Mesocricetus auratus Serpinh1 (Serpin H1)

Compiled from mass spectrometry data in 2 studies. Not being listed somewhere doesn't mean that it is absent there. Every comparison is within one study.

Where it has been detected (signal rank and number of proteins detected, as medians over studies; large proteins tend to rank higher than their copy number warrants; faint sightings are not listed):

BHK-21 cells | rank 12 of 7000 (1 study)
inferior colliculus | rank 3100 of 5000 (1 study)

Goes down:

4 °C cold exposure vs 37 °C, in hamster BHK-21 fibroblast cells: 1.6x (n=4)